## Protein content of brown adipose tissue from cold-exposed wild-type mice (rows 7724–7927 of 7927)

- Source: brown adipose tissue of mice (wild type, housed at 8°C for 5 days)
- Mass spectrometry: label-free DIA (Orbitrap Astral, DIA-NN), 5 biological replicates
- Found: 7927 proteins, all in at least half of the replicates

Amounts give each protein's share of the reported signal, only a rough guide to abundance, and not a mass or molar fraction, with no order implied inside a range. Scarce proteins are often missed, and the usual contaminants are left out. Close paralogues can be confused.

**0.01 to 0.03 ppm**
symbol	accession
Actr3b	Q641P0
Actr6	Q9D864
Ap5s1	Q9D742
Arel1	Q8CHG5
Arl2bp	Q9D385
Asb3	Q9WV72
Aste1	Q8BIR2
Bag4	Q8CI61
Bcl6	P41183
Brd8	Q8R3B7
Ccdc137	Q8R0K4
Ccdc85a	Q5SP85
Ccdc85c	E9Q6B2
Dffb	O54788
Dhx33	Q80VY9
Dync2i1	Q8C761
Eapp	Q5BU09
Efcab14	Q8BGQ6
Enpp6	Q8BGN3
Eps8l1	Q8R5F8
Ermap	Q9JLN5
Etv3	Q8R4Z4
Fam168a	Q8BGZ2
Frs2	Q8C180
Gfra1	P97785
Gid8	Q9D7M1
Gnaz	O70443
Gpatch2	Q7TQC7
Grcc10	O35127
Gtf2h1	Q9DBA9
Hirip3	Q8BLH7
Ino80b	Q99PT3
Kank4	Q6P9J5
Kansl1	Q80TG1
Kdm1b	Q8CIG3
Klhdc10	Q6PAR0
Kri1	Q8VDQ9
Lamc3	Q9R0B6
Lsamp	Q8BLK3
Maff	O54791
Marf1	Q8BJ34
Mark4	Q8CIP4
Mcoln1	Q99J21
Mcrs1	Q99L90
Mecom	P14404
Mef2a	Q60929
Mfsd2a	Q9DA75
Mfsd6	Q8CBH5
Mrgbp	Q9DAT2
Mrtfa	Q8K4J6
Msh3	P13705
N4bp3	Q8C7U1
Ndfip1	Q8R0W6
Nfatc2ip	O09130
Nsa2	Q9CR47
Nsd3	Q6P2L6
Nsmce2	Q91VT1
Ogg1	O08760
Pbx1	P41778
Pbx2	O35984
Pcdh19	Q80TF3
Phf21a	Q6ZPK0
Pias2	Q8C5D8
Plekhg2	Q6KAU7
Pmepa1	Q9D7R2
Pop5	Q9DB28
Ppp1r15b	Q8BFW3
Prdm10	Q3UTQ7
Rbmx2	Q8R0F5
Rgs12	Q8CGE9
Riok2	Q9CQS5
Rnf130	Q8VEM1
Robo1	O89026
Rrn3	B2RS91
Rsbn1	Q80T69
Rundc1	Q0VDN7
Scd4	Q6T707
Setd1b	Q8CFT2
Sgk1	Q9WVC6
Shprh	Q7TPQ3
Siah1a	P61092
Sipa1l3	G3X9J0
Slco4a1	Q8K078
Smim7	Q5RKS2
Smn1	P97801
Snrnp27	Q8K194
Sp2	Q9D2H6
Ssbp2	Q9CYZ8
Stard8	Q8K031
Suz12	Q80U70
Syt7	Q9R0N7
Tada3	Q8R0L9
Tatdn3	Q3U1C6
Tcf12	Q61286
Tcf15	Q60756
Tfpi	O54819
Thsd1	Q9JM61
Tmc6	Q7TN60
Tmem164	Q6PHN7
Tmem39b	Q810L4
Tmem50a	Q9CXL1
Tpbg	Q9Z0L0
Tpd52l1	O54818
Tsen15	Q8R3W5
Tti1	Q91V83
Vps37b	Q8R0J7
Wdcp	Q6NV72
Zbtb11	G5E8B9
Zcchc17	Q9ESX4
Zcchc2	Q69ZB8
Zdhhc18	Q5Y5T2
Znf574	Q8BY46
Znf703	P0CL69

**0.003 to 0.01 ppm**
gene name	protein id
Abtb2	Q7TQI7
Ankrd49	Q8VE42
Apbb1	Q9QXJ1
Aplf	Q9D842
Arid4b	A2CG63
Caap1	Q8VDY9
Ccdc126	Q8BIS8
Ccndbp1	Q3TVC7
Ccnl1	Q52KE7
Cdk5rap2	Q8K389
Cep43	Q66JX5
Cep68	Q8C0D9
Colec11	Q3SXB8
Dennd11	Q3UHG7
Dnajb9	Q9QYI6
Dus4l	Q32M08
Emsy	Q8BMB0
Esf1	Q3V1V3
Fam13c	Q9DBR2
Fosl2	P47930
Foxo3	Q9WVH4
Fzr1	Q9R1K5
Gkap1	Q9JMB0
Gpatch1	Q9DBM1
Haus3	Q8QZX2
Hbp1	Q8R316
Hebp2	Q9WU63
Lin54	Q571G4
Lrch2	Q3UMG5
Ltbr	P50284
Lysmd2	Q9D7V2
Mbtd1	Q6P5G3
Mfsd9	Q8C0T7
Mpg	Q04841
Mplkip	Q9D011
Napb	P28663
Ndfip2	Q91ZP6
Nkrf	Q8BY02
Nsrp1	Q5NCR9
Nsun5	Q8K4F6
Oas2	E9Q9A9
Orai3	Q6P8G8
Pagr1a	Q99L02
Pard3b	Q9CSB4
Pkp1	P97350
Pot1	Q91WC1
Q3TTL0	Q3TTL0
Q8BGC1	Q8BGC1
Rftn2	Q8CHX7
Rfxap	Q8VCG9
Rif1	Q6PR54
Rlim	Q9WTV7
Rnaseh1	O70338
Rnf220	Q6PDX6
Rsad2	Q8CBB9
Sema3f	O88632
Sgsm3	Q8VCZ6
Sh3rf1	Q69ZI1
Shroom1	Q5SX79
Slc30a4	O35149
Slc41a1	Q8BJA2
Slc45a4	Q0P5V9
Smarcad1	Q04692
Sox17	Q61473
Srgap1	Q91Z69
Sugp2	Q8CH09
Tepsin	Q3U3N6
Tinf2	Q9QXG9
Tmc8	Q7TN58
Tmem47	Q9JJG6
Traf4	Q61382
Trpm4	Q7TN37
Ubxn2a	Q99KJ0
Uvssa	Q9D479
Wdr76	A6PWY4
Yeats2	Q3TUF7
Znf346	Q9R0B7
Znf428	Q8C1M2
Znf652	Q5DU09
Znf655	Q9CZP3
Znf687	Q9D2D7

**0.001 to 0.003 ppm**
gene name	accession
Eurl	Q9D7G4
Gfra2	O08842
Map9	Q3TRR0
Msl2	Q69ZF8
Pcnx1	Q9QYC1
Plxnb1	Q8CJH3
Rapgef5	Q8C0Q9
Tfpt	Q3U1J1
Tmem134	Q8R0J4

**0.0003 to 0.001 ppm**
symbol	accession
Mex3c	Q05A36